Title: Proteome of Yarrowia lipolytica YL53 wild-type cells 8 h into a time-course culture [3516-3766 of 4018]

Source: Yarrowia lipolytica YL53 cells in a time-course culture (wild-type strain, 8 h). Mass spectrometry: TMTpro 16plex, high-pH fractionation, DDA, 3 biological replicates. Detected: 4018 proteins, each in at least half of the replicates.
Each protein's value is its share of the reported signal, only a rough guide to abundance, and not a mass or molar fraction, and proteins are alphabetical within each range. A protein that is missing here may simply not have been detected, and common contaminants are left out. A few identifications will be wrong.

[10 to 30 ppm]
Note:Similar to anp1 Mannan polymerase II complex anp1 subunit (Schizosaccharomyces pombe (strain 972 / ATCC 24843)) (anl1); Note:Similar to COX16 Cytochrome c oxidase assembly protein COX16, mitochondrial (Yarrowia lipolytica (strain CLIB 122 / E 150)) (COX16); Note:Similar to DAD2 DASH complex subunit DAD2 (Yarrowia lipolytica (strain CLIB 122 / E 150)) (DAD2); Note:Similar to DBP6 ATP-dependent RNA helicase DBP6 (Yarrowia lipolytica (strain CLIB 122 / E 150)) (DBP6); Note:Similar to EFM5 Protein-lysine N-methyltransferase EFM5 (Saccharomyces cerevisiae (strain ATCC 204508 / S288c)) (EFM5); Note:Similar to GWT1 GPI-anchored wall transfer protein 1 (Yarrowia lipolytica (strain CLIB 122 / E 150)) (GWT1); Note:Similar to Aldh3b3 Aldehyde dehydrogenase family 3 member B3 (Mus musculus) (HFD2); Note:Similar to NIP7 60S ribosome subunit biogenesis protein NIP7 (Saccharomyces cerevisiae (strain ATCC 204508 / S288c)) (nip7); Note:Similar to PSF2 DNA replication complex GINS protein PSF2 (Yarrowia lipolytica (strain CLIB 122 / E 150)) (PSF2); Note:Similar to RGR1 Mediator of RNA polymerase II transcription subunit 14 (Yarrowia lipolytica (strain CLIB 122 / E 150)) (RGR1); Note:Similar to SLD5 DNA replication complex GINS protein SLD5 (Yarrowia lipolytica (strain CLIB 122 / E 150)) (SLD5); Note:Similar to SSU72 RNA polymerase II subunit A C-terminal domain phosphatase SSU72 (Yarrowia lipolytica (strain CLIB 122 / E 150)) (SSU72); Note:Similar to TPS1 Alpha,alpha-trehalose-phosphate synthase (TPS1); Note:Protein of unknown function (YALI_CBS10739_A000070.1); Note:Similar to hrk1 Serine/threonine-protein kinase haspin homolog hrk1 (Schizosaccharomyces pombe (strain 972 / ATCC 24843)) (YALI_CBS10739_A000190.1); Note:Similar to OYE1 NADPH dehydrogenase 1 (Saccharomyces pastorianus) (YALI_CBS10739_A000570.1); Note:Protein of unknown function (YALI_CBS10739_A000760.1); Note:Protein of unknown function (YALI_CBS10739_A001200.1); Note:Similar to ftrA High affinity iron permease ftrA (Aspergillus fumigatus (strain ATCC MYA-4609 / CBS 101355 / FGSC A1100 / Af293)) (YALI_CBS10739_A001620.1); Note:Protein of unknown function (YALI_CBS10739_A001710.1).
Note:Similar to rnh1 Ribonuclease H (Schizosaccharomyces pombe (strain 972 / ATCC 24843)) (YALI_CBS10739_A002000.1); Note:Protein of unknown function (YALI_CBS10739_A002140.1); Note:Similar to PPIL3 Peptidyl-prolyl cis-trans isomerase-like 3 (Gallus gallus) (YALI_CBS10739_A002810.1); Note:Similar to OCT1 Mitochondrial intermediate peptidase (Yarrowia lipolytica (strain CLIB 122 / E 150)) (YALI_CBS10739_A003110.1); Note:Protein of unknown function (YALI_CBS10739_A003590.1); Note:Similar to SKI2 Antiviral helicase SKI2 (Saccharomyces cerevisiae (strain ATCC 204508 / S288c)) (YALI_CBS10739_A003750.1); Note:Protein of unknown function (YALI_CBS10739_A004340.1); Note:Protein of unknown function (YALI_CBS10739_A004430.1); Note:Similar to IRE1 Serine/threonine-protein kinase/endoribonuclease IRE1 (Hypocrea jecorina (strain QM6a)) (YALI_CBS10739_A004470.1); Note:Similar to png1 Chromatin modification-related protein png1 (Schizosaccharomyces pombe (strain 972 / ATCC 24843)) (YALI_CBS10739_A005330.1); Note:Similar to SPBP8B7.23 Uncharacterized RING finger protein P8B7.23 (Schizosaccharomyces pombe (strain 972 / ATCC 24843)) (YALI_CBS10739_A006090.1); Note:Similar to mcl1 Minichromosome loss protein 1 (Schizosaccharomyces pombe (strain 972 / ATCC 24843)) (YALI_CBS10739_A006560.1); Note:Similar to ALY2 Arrestin-related trafficking adapter 3 (Saccharomyces cerevisiae (strain ATCC 204508 / S288c)) (YALI_CBS10739_B000180.1); Note:Similar to oca2 Serine/threonine-protein kinase oca2 (Schizosaccharomyces pombe (strain 972 / ATCC 24843)) (YALI_CBS10739_B000320.1); Note:Protein of unknown function (YALI_CBS10739_B000590.1); Note:Similar to GLE1 mRNA export factor GLE1 (Saccharomyces cerevisiae (strain ATCC 204508 / S288c)) (YALI_CBS10739_B000740.1); Note:Protein of unknown function (YALI_CBS10739_B001030.1); Note:Similar to SYF2 Pre-mRNA-splicing factor SYF2 (Yarrowia lipolytica (strain CLIB 122 / E 150)) (YALI_CBS10739_B001200.1); Note:Similar to TED1 Protein TED1 (Saccharomyces cerevisiae (strain ATCC 204508 / S288c)) (YALI_CBS10739_B001710.1); Note:Similar to SPAC1F12.10c Uncharacterized protein C1F12.10c (Schizosaccharomyces pombe (strain 972 / ATCC 24843)) (YALI_CBS10739_B001980.1).
Note:Similar to PRP45 Pre-mRNA-processing protein 45 (Yarrowia lipolytica (strain CLIB 122 / E 150)) (YALI_CBS10739_B002020.1); Note:Protein of unknown function (YALI_CBS10739_B002060.1); Note:Similar to RRP7 Ribosomal RNA-processing protein 7 (Saccharomyces cerevisiae (strain ATCC 204508 / S288c)) (YALI_CBS10739_B002600.1); Note:Protein of unknown function (YALI_CBS10739_B002840.1); Note:Similar to DSS1 Exoribonuclease II, mitochondrial (Saccharomyces cerevisiae (strain ATCC 204508 / S288c)) (YALI_CBS10739_B003080.1); Note:Similar to NST1 Stress response protein NST1 (Yarrowia lipolytica (strain CLIB 122 / E 150)) (YALI_CBS10739_B003090.1); Note:Protein of unknown function (YALI_CBS10739_B003120.1); Note:Similar to RAV1 Regulator of V-ATPase in vacuolar membrane protein 1 (Saccharomyces cerevisiae (strain ATCC 204508 / S288c)) (YALI_CBS10739_B003630.1); Note:Protein of unknown function (YALI_CBS10739_B003700.1); Note:Similar to dre4 Pre-mRNA-splicing factor dre4 (Schizosaccharomyces pombe (strain 972 / ATCC 24843)) (YALI_CBS10739_B004570.1); Note:Similar to abcC ABC multidrug transporter C (Aspergillus fumigatus (strain ATCC MYA-4609 / CBS 101355 / FGSC A1100 / Af293)) (YALI_CBS10739_B004870.1); Note:Protein of unknown function (YALI_CBS10739_C000040.1); Note:Similar to sst2 AMSH-like protease sst2 (Schizosaccharomyces pombe (strain 972 / ATCC 24843)) (YALI_CBS10739_C000060.1); Note:Protein of unknown function (YALI_CBS10739_C000530.1); Note:Similar to FLC2 Flavin carrier protein 2 (Saccharomyces cerevisiae (strain ATCC 204508 / S288c)) (YALI_CBS10739_C000950.1); Note:Similar to ECM29 Proteasome component ECM29 (Saccharomyces cerevisiae (strain ATCC 204508 / S288c)) (YALI_CBS10739_C001510.1); Note:Protein of unknown function (YALI_CBS10739_C001780.1); Note:Similar to PCL7 PHO85 cyclin-7 (Saccharomyces cerevisiae (strain ATCC 204508 / S288c)) (YALI_CBS10739_C001980.1); Note:Similar to sgf73 SAGA-associated factor 73 (Schizosaccharomyces pombe (strain 972 / ATCC 24843)) (YALI_CBS10739_C002200.1); Note:Similar to EFM3 Protein-lysine N-methyltransferase EFM3 (Saccharomyces cerevisiae (strain ATCC 204508 / S288c)) (YALI_CBS10739_C002320.1).
Note:Similar to CDC34 Ubiquitin-conjugating enzyme E2-34 kDa (Saccharomyces cerevisiae (strain ATCC 204508 / S288c)) (YALI_CBS10739_C002420.1); Note:Similar to SPAC17C9.06 SAM50-like protein SPAC17C9.06 (Schizosaccharomyces pombe (strain 972 / ATCC 24843)) (YALI_CBS10739_C002800.1); Note:Similar to cyp3 Peptidyl-prolyl cis-trans isomerase cyp3 (Schizosaccharomyces pombe (strain 972 / ATCC 24843)) (YALI_CBS10739_C002820.1); Note:Similar to SPAC144.05 Uncharacterized ATP-dependent helicase C144.05 (Schizosaccharomyces pombe (strain 972 / ATCC 24843)) (YALI_CBS10739_C002860.1); Note:Similar to yih1 Protein IMPACT homolog (Schizosaccharomyces pombe (strain 972 / ATCC 24843)) (YALI_CBS10739_C003390.1); Note:Protein of unknown function (YALI_CBS10739_C004200.1); Note:Similar to YMR244W Uncharacterized protein YMR244W (Saccharomyces cerevisiae (strain ATCC 204508 / S288c)) (YALI_CBS10739_C004210.1); Note:Similar to pch1 Cyclin pch1 (Schizosaccharomyces pombe (strain 972 / ATCC 24843)) (YALI_CBS10739_C004240.1); Note:Similar to cut23 Anaphase-promoting complex subunit 8 (Schizosaccharomyces pombe (strain 972 / ATCC 24843)) (YALI_CBS10739_C004290.1); Note:Similar to ard1 N-terminal acetyltransferase A complex catalytic subunit ard1 (Schizosaccharomyces pombe (strain 972 / ATCC 24843)) (YALI_CBS10739_C004910.1); Note:Protein of unknown function (YALI_CBS10739_C005720.1); Note:Similar to RKM3 Ribosomal lysine N-methyltransferase 3 (Saccharomyces cerevisiae (strain ATCC 204508 / S288c)) (YALI_CBS10739_C005950.1); Note:Similar to YBR096W Probable thioesterase YBR096W (Saccharomyces cerevisiae (strain ATCC 204508 / S288c)) (YALI_CBS10739_C006530.1); Note:Similar to NAF1 H/ACA ribonucleoprotein complex non-core subunit NAF1 (Saccharomyces cerevisiae (strain ATCC 204508 / S288c)) (YALI_CBS10739_C006570.1); Note:Similar to SPBC83.11 Putative transporter C83.11 (Schizosaccharomyces pombe (strain 972 / ATCC 24843)) (YALI_CBS10739_C006790.1); Note:Similar to immp2l Mitochondrial inner membrane protease subunit 2 (Danio rerio) (YALI_CBS10739_C006890.1); Note:Similar to SPAC18B11.09c Putative acetyltransferase C18B11.09c (Schizosaccharomyces pombe (strain 972 / ATCC 24843)) (YALI_CBS10739_C006970.1); Note:Similar to SPCC320.08 Uncharacterized solute carrier family 35 member C320.08 (Schizosaccharomyces pombe (strain 972 / ATCC 24843)) (YALI_CBS10739_C007350.1); Note:Similar to TFB1 General transcription and DNA repair factor IIH subunit TFB1 (Saccharomyces cerevisiae (strain ATCC 204508 / S288c)) (YALI_CBS10739_C007510.1); Note:Protein of unknown function (YALI_CBS10739_C007580.1).
Note:Similar to prp31 Pre-mRNA-processing factor 31 (Schizosaccharomyces pombe (strain 972 / ATCC 24843)) (YALI_CBS10739_C007990.1); Note:Similar to BAS1 Myb-like DNA-binding protein BAS1 (Saccharomyces cerevisiae (strain ATCC 204508 / S288c)) (YALI_CBS10739_C008120.1); Note:Similar to FHL1 Pre-rRNA-processing protein FHL1 (Saccharomyces cerevisiae (strain ATCC 204508 / S288c)) (YALI_CBS10739_C008680.1); Note:Similar to cut9 Anaphase-promoting complex subunit cut9 (Schizosaccharomyces pombe (strain 972 / ATCC 24843)) (YALI_CBS10739_C008750.1); Note:Protein of unknown function (YALI_CBS10739_C008950.1); Note:Similar to SPAC57A10.08c Abhydrolase domain-containing protein C57A10.08c (Schizosaccharomyces pombe (strain 972 / ATCC 24843)) (YALI_CBS10739_C008990.1); Note:Protein of unknown function (YALI_CBS10739_C009290.1); Note:Similar to ORM1 Protein ORM1 (Saccharomyces cerevisiae (strain ATCC 204508 / S288c)) (YALI_CBS10739_C009940.1); Note:Similar to MSS1 tRNA modification GTPase MSS1, mitochondrial (Saccharomyces cerevisiae (strain ATCC 204508 / S288c)) (YALI_CBS10739_C010170.1); Note:Protein of unknown function (YALI_CBS10739_C010400.1); Note:Protein of unknown function (YALI_CBS10739_C011030.1); Note:Protein of unknown function (YALI_CBS10739_C011110.1); Note:Protein of unknown function (YALI_CBS10739_C011210.1); Note:Protein of unknown function (YALI_CBS10739_C011720.1); Note:Similar to MSB3 GTPase-activating protein GYP3 (Saccharomyces cerevisiae (strain ATCC 204508 / S288c)) (YALI_CBS10739_C011890.1); Note:Similar to crzA C2H2 finger domain transcription factor crzA (Aspergillus fumigatus (strain ATCC MYA-4609 / CBS 101355 / FGSC A1100 / Af293)) (YALI_CBS10739_D000600.1); Note:Similar to CTSD Probable aspartic-type endopeptidase CTSD (Fragment) (Arthroderma otae (strain ATCC MYA-4605 / CBS 113480)) (YALI_CBS10739_D000810.1); Note:Similar to DCW1 Mannan endo-1,6-alpha-mannosidase DCW1 (Saccharomyces cerevisiae (strain ATCC 204508 / S288c)) (YALI_CBS10739_D001030.1); Note:Protein of unknown function (YALI_CBS10739_D001340.1); Note:Similar to MSM1 Methionine--tRNA ligase, mitochondrial (Candida albicans) (YALI_CBS10739_D001450.1).
Note:Protein of unknown function (YALI_CBS10739_D001470.1); Note:Similar to Tmem167a Protein kish-A (Mus musculus) (YALI_CBS10739_D001560.1); Note:Protein of unknown function (YALI_CBS10739_D001620.1); Note:Similar to ABCD2 ATP-binding cassette sub-family D member 2 (Homo sapiens) (YALI_CBS10739_D001700.1); Note:Protein of unknown function (YALI_CBS10739_D001890.1); Note:Similar to SWR1 Helicase SWR1 (Yarrowia lipolytica (strain CLIB 122 / E 150)) (YALI_CBS10739_D002000.1); Note:Similar to ERD2 ER lumen protein-retaining receptor (Kluyveromyces lactis (strain ATCC 8585 / CBS 2359 / DSM 70799 / NBRC 1267 / NRRL Y-1140 / WM37)) (YALI_CBS10739_D002610.1); Note:Protein of unknown function (YALI_CBS10739_D002670.1); Note:Protein of unknown function (YALI_CBS10739_D003190.1); Note:Protein of unknown function (YALI_CBS10739_D004120.1); Note:Protein of unknown function (YALI_CBS10739_D004180.1); Note:Similar to NOC3 Nucleolar complex-associated protein 3 (Saccharomyces cerevisiae (strain ATCC 204508 / S288c)) (YALI_CBS10739_D004300.1); Note:Similar to PMT1 Dolichyl-phosphate-mannose--protein mannosyltransferase 1 (Candida albicans (strain SC5314 / ATCC MYA-2876)) (YALI_CBS10739_D004310.1); Note:Protein of unknown function (YALI_CBS10739_D004740.1); Note:Similar to VPS30 Vacuolar protein sorting-associated protein 30 (Gibberella zeae (strain ATCC MYA-4620 / CBS 123657 / FGSC 9075 / NRRL 31084 / PH-1)) (YALI_CBS10739_D004940.1); Note:Similar to SPO71 Prospore membrane adapter protein SPO71 (Saccharomyces cerevisiae (strain ATCC 204508 / S288c)) (YALI_CBS10739_D005170.1); Note:Similar to ACL4 Assembly chaperone of RPL4 (Saccharomyces cerevisiae (strain ATCC 204508 / S288c)) (YALI_CBS10739_D005540.1); Note:Similar to YOL107W Transmembrane protein 115 homolog (Saccharomyces cerevisiae (strain ATCC 204508 / S288c)) (YALI_CBS10739_D005880.1); Note:Similar to TPS2 Trehalose-phosphatase (Saccharomyces cerevisiae (strain ATCC 204508 / S288c)) (YALI_CBS10739_D005890.1); Note:Similar to CLPTM1 Putative lipid scramblase CLPTM1 (Homo sapiens) (YALI_CBS10739_D006510.1).
Note:Protein of unknown function (YALI_CBS10739_D006650.1); Note:Protein of unknown function (YALI_CBS10739_D007010.1); Note:Similar to svkA Serine/threonine-protein kinase svkA (Dictyostelium discoideum) (YALI_CBS10739_D007960.1); Note:Protein of unknown function (YALI_CBS10739_D008140.1); Note:Protein of unknown function (YALI_CBS10739_D008390.1); Note:Similar to ulp2 Ubiquitin-like-specific protease 2 (Schizosaccharomyces pombe (strain 972 / ATCC 24843)) (YALI_CBS10739_D008620.1); Note:Similar to PD_1892 Probable transporter PD_1892 (Xylella fastidiosa (strain Temecula1 / ATCC 700964)) (YALI_CBS10739_D008810.1); Note:Protein of unknown function (YALI_CBS10739_D008980.1); Note:Similar to YBR287W Uncharacterized transporter YBR287W (Saccharomyces cerevisiae (strain ATCC 204508 / S288c)) (YALI_CBS10739_D009210.1); Note:Similar to msl1 Probable U2 small nuclear ribonucleoprotein B'' (Schizosaccharomyces pombe (strain 972 / ATCC 24843)) (YALI_CBS10739_D009550.1); Note:Similar to TVP23 Golgi apparatus membrane protein TVP23 (Yarrowia lipolytica (strain CLIB 122 / E 150)) (YALI_CBS10739_D010250.1); Note:Similar to TRM44 tRNA (uracil-O(2)-)-methyltransferase (Yarrowia lipolytica (strain CLIB 122 / E 150)) (YALI_CBS10739_D010340.1); Note:Protein of unknown function (YALI_CBS10739_D010510.1); Note:Similar to Sf3a2 Splicing factor 3A subunit 2 (Rattus norvegicus) (YALI_CBS10739_D010530.1); Note:Similar to CDC40 Pre-mRNA-processing factor 17 (Homo sapiens) (YALI_CBS10739_D011250.1); Note:Protein of unknown function (YALI_CBS10739_E000430.1); Note:Protein of unknown function (YALI_CBS10739_E000630.1); Note:Protein of unknown function (YALI_CBS10739_E001570.1); Note:Similar to SSY5 SPS-sensor serine protease component SSY5 (Saccharomyces cerevisiae (strain AWRI1631)) (YALI_CBS10739_E001990.1); Note:Protein of unknown function (YALI_CBS10739_E002020.1).
Note:Protein of unknown function (YALI_CBS10739_E002360.1); Note:Similar to SPAC12B10.01c Probable ubiquitin fusion degradation protein C12B10.01c (Schizosaccharomyces pombe (strain 972 / ATCC 24843)) (YALI_CBS10739_E002420.1); YALI_CBS10739_E002430.1; Note:Similar to ADF1 Adherence factor (Candida albicans (strain SC5314 / ATCC MYA-2876)) (YALI_CBS10739_E002750.1); Note:Protein of unknown function (YALI_CBS10739_E003410.1); Note:Protein of unknown function (YALI_CBS10739_E003590.1); Note:Similar to klp9 Kinesin-like motor protein 9 (Schizosaccharomyces pombe (strain 972 / ATCC 24843)) (YALI_CBS10739_E004540.1); Note:Protein of unknown function (YALI_CBS10739_E005930.1); Note:Protein of unknown function (YALI_CBS10739_E006110.1); Note:Similar to CDC4 Cell division control protein 4 (Candida albicans) (YALI_CBS10739_E006290.1); Note:Similar to TSR2 Pre-rRNA-processing protein TSR2 (Saccharomyces cerevisiae (strain ATCC 204508 / S288c)) (YALI_CBS10739_E006350.1); Note:Similar to SPAP27G11.12 Hid-1 family protein P27G11.12 (Schizosaccharomyces pombe (strain 972 / ATCC 24843)) (YALI_CBS10739_E006440.1); Note:Similar to PEX16 Peroxisomal membrane protein PEX16 (Yarrowia lipolytica (strain CLIB 122 / E 150)) (YALI_CBS10739_E006810.1); Note:Protein of unknown function (YALI_CBS10739_E007000.1); Note:Protein of unknown function (YALI_CBS10739_E007030.1); Note:Similar to SUR2 Sphingolipid C4-hydroxylase SUR2 (Saccharomyces cerevisiae (strain ATCC 204508 / S288c)) (YALI_CBS10739_E007100.1); Note:Similar to fnx1 Multidrug resistance protein fnx1 (Schizosaccharomyces pombe (strain 972 / ATCC 24843)) (YALI_CBS10739_E007420.1); Note:Similar to CFD1 Cytosolic Fe-S cluster assembly factor CFD1 (Yarrowia lipolytica (strain CLIB 122 / E 150)) (YALI_CBS10739_E007860.1); Note:Protein of unknown function (YALI_CBS10739_E009100.1); Note:Similar to ATG16 Autophagy protein 16 (Yarrowia lipolytica (strain CLIB 122 / E 150)) (YALI_CBS10739_E009300.1).
Note:Similar to spt8 Transcription factor spt8 (Schizosaccharomyces pombe (strain 972 / ATCC 24843)) (YALI_CBS10739_E009810.1); Note:Protein of unknown function (YALI_CBS10739_E010310.1); Note:Protein of unknown function (YALI_CBS10739_E010340.1); Note:Similar to SPBC83.09c LIN1-like protein (Schizosaccharomyces pombe (strain 972 / ATCC 24843)) (YALI_CBS10739_E010670.1); Note:Similar to hrf1 Protein transport protein yif1 (Schizosaccharomyces pombe (strain 972 / ATCC 24843)) (YALI_CBS10739_E010740.1); Note:Similar to tad3 tRNA-specific adenosine deaminase subunit tad3 (Schizosaccharomyces pombe (strain 972 / ATCC 24843)) (YALI_CBS10739_E010820.1); Note:Similar to SPAC3A12.04c Probable ribonuclease P protein subunit 3 (Schizosaccharomyces pombe (strain 972 / ATCC 24843)) (YALI_CBS10739_E010850.1); Note:Protein of unknown function (YALI_CBS10739_E010890.1); Note:Protein of unknown function (YALI_CBS10739_E011070.1); Note:Similar to DG1060 Probable tyrosine-protein phosphatase DG1060 (Dictyostelium discoideum) (YALI_CBS10739_E011170.1); Note:Similar to pop1 Ribonucleases P/MRP protein subunit pop1 (Schizosaccharomyces pombe (strain 972 / ATCC 24843)) (YALI_CBS10739_E011850.1); Note:Protein of unknown function (YALI_CBS10739_E012040.1); Note:Similar to FYV10 Protein FYV10 (Yarrowia lipolytica (strain CLIB 122 / E 150)) (YALI_CBS10739_E012320.1); Note:Protein of unknown function (YALI_CBS10739_E012400.1); Note:Similar to SPBC17D1.01 Uncharacterized protein C17D1.01 (Schizosaccharomyces pombe (strain 972 / ATCC 24843)) (YALI_CBS10739_E012410.1); Note:Protein of unknown function (YALI_CBS10739_E012560.1); Note:Similar to PPZ1 Serine/threonine-protein phosphatase PP-Z1 (Saccharomyces cerevisiae (strain ATCC 204508 / S288c)) (YALI_CBS10739_E012660.1); Note:Protein of unknown function (YALI_CBS10739_E012670.1); Note:Protein of unknown function (YALI_CBS10739_E012760.1); Note:Similar to apm1 AP-1 complex subunit mu (Dictyostelium discoideum) (YALI_CBS10739_E012960.1).
Note:Similar to atrD ABC multidrug transporter atrD (Emericella nidulans) (YALI_CBS10739_E013020.1); Note:Similar to rrp46 Exosome complex component rrp46 (Schizosaccharomyces pombe (strain 972 / ATCC 24843)) (YALI_CBS10739_E013050.1); Note:Protein of unknown function (YALI_CBS10739_E013100.1); Note:Similar to CDC123 Cell division cycle protein 123 (Yarrowia lipolytica (strain CLIB 122 / E 150)) (YALI_CBS10739_E013130.1); Note:Similar to MST7 Mitogen-activated protein kinase kinae MST7 (Pyricularia oryzae (strain 70-15 / ATCC MYA-4617 / FGSC 8958)) (YALI_CBS10739_E013440.1); Note:Protein of unknown function (YALI_CBS10739_E013660.1); Note:Protein of unknown function (YALI_CBS10739_E013760.1); Note:Protein of unknown function (YALI_CBS10739_E013850.1); Note:Similar to ITR2 Myo-inositol transporter 2 (Saccharomyces cerevisiae (strain ATCC 204508 / S288c)) (YALI_CBS10739_E014600.1); Note:Protein of unknown function (YALI_CBS10739_E014620.1); Note:Protein of unknown function (YALI_CBS10739_E014670.1); Note:Similar to sde2 Splicing regulator sde2 (Schizosaccharomyces pombe (strain 972 / ATCC 24843)) (YALI_CBS10739_E014770.1); Note:Similar to PTPRQ Phosphatidylinositol phosphatase PTPRQ (Homo sapiens) (YALI_CBS10739_E014890.1); Note:Similar to yfcG Disulfide-bond oxidoreductase YfcG (Escherichia coli (strain K12)) (YALI_CBS10739_E015270.1); Note:Similar to rsv2 Zinc finger protein rsv2 (Schizosaccharomyces pombe (strain 972 / ATCC 24843)) (YALI_CBS10739_E015400.1); Note:Similar to MSD1 Aspartate--tRNA ligase, mitochondrial (Saccharomyces cerevisiae (strain ATCC 204508 / S288c)) (YALI_CBS10739_E015630.1); Note:Protein of unknown function (YALI_CBS10739_E015730.1); Note:Similar to YDL144C Uncharacterized protein YDL144C (Saccharomyces cerevisiae (strain ATCC 204508 / S288c)) (YALI_CBS10739_E015770.1); Note:Similar to SCO3172 Baeyer-Villiger monooxygenase (Streptomyces coelicolor (strain ATCC BAA-471 / A3(2) / M145)) (YALI_CBS10739_E015850.1); Note:Similar to CWC2 Pre-mRNA-splicing factor CWC2 (Yarrowia lipolytica (strain CLIB 122 / E 150)) (YALI_CBS10739_E016630.1).
Note:Protein of unknown function (YALI_CBS10739_E016640.1); Note:Protein of unknown function (YALI_CBS10739_E017170.1); Note:Protein of unknown function (YALI_CBS10739_E017230.1); Note:Protein of unknown function (YALI_CBS10739_E017580.1); Note:Protein of unknown function (YALI_CBS10739_E017710.1); Note:Similar to YCF1 Metal resistance protein YCF1 (Saccharomyces cerevisiae (strain ATCC 204508 / S288c)) (YALI_CBS10739_E017740.1); Note:Protein of unknown function (YALI_CBS10739_F000300.1); Note:Similar to HOS4 Protein HOS4 (Saccharomyces cerevisiae (strain ATCC 204508 / S288c)) (YALI_CBS10739_F000310.1); Note:Similar to PD_1892 Probable transporter PD_1892 (Xylella fastidiosa (strain Temecula1 / ATCC 700964)) (YALI_CBS10739_F000570.1); Note:Similar to SPBC1683.13c Uncharacterized transcriptional regulatory protein C1683.13c (Schizosaccharomyces pombe (strain 972 / ATCC 24843)) (YALI_CBS10739_F000650.1); Note:Similar to NHX1 Endosomal/prevacuolar sodium/hydrogen exchanger (Saccharomyces cerevisiae (strain ATCC 204508 / S288c)) (YALI_CBS10739_F001000.1); Note:Similar to TSN Translin (Gallus gallus) (YALI_CBS10739_F001320.1); Note:Protein of unknown function (YALI_CBS10739_F001970.1); Note:Protein of unknown function (YALI_CBS10739_F002000.1); Note:Similar to CC1G_01380 U1 small nuclear ribonucleoprotein C (Coprinopsis cinerea (strain Okayama-7 / 130 / ATCC MYA-4618 / FGSC 9003)) (YALI_CBS10739_F002070.1); Note:Protein of unknown function (YALI_CBS10739_F002120.1); Note:Similar to PAS_chr4_0602 Autophagy-related protein 37 (Komagataella phaffii (strain GS115 / ATCC 20864)) (YALI_CBS10739_F002200.1); Note:Similar to HPM1 Histidine protein methyltransferase 1 (Saccharomyces cerevisiae (strain ATCC 204508 / S288c)) (YALI_CBS10739_F002250.1); Note:Protein of unknown function (YALI_CBS10739_F002270.1); Note:Protein of unknown function (YALI_CBS10739_F002460.1).
Note:Similar to TPO1_2 Multidrug transporter TPO1_2 (Candida glabrata (strain ATCC 2001 / BCRC 20586 / JCM 3761 / NBRC 0622 / NRRL Y-65 / CBS 138)) (YALI_CBS10739_F003080.1); Note:Similar to AIM29 Altered inheritance rate of mitochondria protein 29 (Saccharomyces cerevisiae (strain ATCC 204508 / S288c)) (YALI_CBS10739_F003270.1); Note:Similar to sepH Cytokinesis protein sepH (Emericella nidulans (strain FGSC A4 / ATCC 38163 / CBS 112.46 / NRRL 194 / M139)) (YALI_CBS10739_F003530.1); Note:Similar to mak10 N-alpha-acetyltransferase 35, NatC auxiliary subunit (Schizosaccharomyces pombe (strain 972 / ATCC 24843)) (YALI_CBS10739_F003690.1); Note:Similar to GUX1 UDP-glucuronate:xylan alpha-glucuronosyltransferase 1 (Arabidopsis thaliana) (YALI_CBS10739_F003760.1); Note:Similar to rpc6 Probable DNA-directed RNA polymerase III subunit rpc6 (Schizosaccharomyces pombe (strain 972 / ATCC 24843)) (YALI_CBS10739_F004000.1); Note:Protein of unknown function (YALI_CBS10739_F004450.1); Note:Similar to RME1 Zinc finger protein RME1 (Saccharomyces cerevisiae (strain ATCC 204508 / S288c)) (YALI_CBS10739_F004640.1); Note:Similar to CDO1 Cysteine dioxygenase (Ajellomyces capsulatus (strain G186AR / H82 / ATCC MYA-2454 / RMSCC 2432)) (YALI_CBS10739_F004920.1); Note:Similar to SPBC19C2.15c Probable very-long-chain (3R)-3-hydroxyacyl-CoA dehydratase (Schizosaccharomyces pombe (strain 972 / ATCC 24843)) (YALI_CBS10739_F005060.1); Note:Similar to SCS7 Ceramide very long chain fatty acid hydroxylase SCS7 (Saccharomyces cerevisiae (strain ATCC 204508 / S288c)) (YALI_CBS10739_F005390.1); Note:Similar to CWC25 Pre-mRNA-splicing factor CWC25 (Yarrowia lipolytica (strain CLIB 122 / E 150)) (YALI_CBS10739_F005510.1); Note:Similar to rga1 Rho-type GTPase-activating protein 1 (Schizosaccharomyces pombe (strain 972 / ATCC 24843)) (YALI_CBS10739_F005590.1); Note:Similar to ppt-1 Palmitoyl-protein thioesterase 1 (Caenorhabditis elegans) (YALI_CBS10739_F005960.1); Note:Similar to MCH1 Probable transporter MCH1 (Gibberella zeae (strain ATCC MYA-4620 / CBS 123657 / FGSC 9075 / NRRL 31084 / PH-1)) (YALI_CBS10739_F006030.1); Note:Similar to NAT2 Putative N-terminal acetyltransferase 2 (Saccharomyces cerevisiae (strain ATCC 204508 / S288c)) (YALI_CBS10739_F006420.1); Note:Similar to wscA Woronin body membrane protein wscA (Aspergillus fumigatus (strain ATCC MYA-4609 / CBS 101355 / FGSC A1100 / Af293)) (YALI_CBS10739_F006670.1); Note:Similar to MEP1 Ammonium transporter MEP1 (Saccharomyces cerevisiae (strain ATCC 204508 / S288c)) (YALI_CBS10739_F007040.1); Note:Similar to VPS3 Vacuolar protein sorting-associated protein 3 (Saccharomyces cerevisiae (strain ATCC 204508 / S288c)) (YALI_CBS10739_F007090.1); Note:Similar to COG3 Conserved oligomeric Golgi complex subunit 3 (Saccharomyces cerevisiae (strain ATCC 204508 / S288c)) (YALI_CBS10739_F007380.1).
Note:Similar to VPS41 Vacuolar protein sorting-associated protein 41 (Saccharomyces cerevisiae (strain ATCC 204508 / S288c)) (YALI_CBS10739_F007400.1); Note:Protein of unknown function (YALI_CBS10739_F007530.1); Note:Similar to DEG1 tRNA pseudouridine(38/39) synthase (Saccharomyces cerevisiae (strain ATCC 204508 / S288c)) (YALI_CBS10739_F007620.1); Note:Similar to bub3 Mitotic checkpoint protein bub3 (Dictyostelium discoideum) (YALI_CBS10739_F007770.1); Note:Protein of unknown function (YALI_CBS10739_F008010.1); Note:Similar to CLF1 Pre-mRNA-splicing factor CLF1 (Yarrowia lipolytica (strain CLIB 122 / E 150)) (YALI_CBS10739_F008310.1); Note:Similar to AIM14 Probable metalloreductase AIM14 (Yarrowia lipolytica (strain CLIB 122 / E 150)) (YALI_CBS10739_F008340.1); Note:Similar to SMPD1 Sphingomyelin phosphodiesterase (Homo sapiens) (YALI_CBS10739_F008450.1); Note:Similar to GDE1 Glycerophosphocholine phosphodiesterase GDE1 (Candida albicans (strain SC5314 / ATCC MYA-2876)) (YALI_CBS10739_F009040.2); Note:Protein of unknown function (YALI_CBS10739_F009120.1); Note:Similar to HIS3 Imidazoleglycerol-phosphate dehydratase (Komagataella pastoris) (YALI_CBS10739_F009550.1).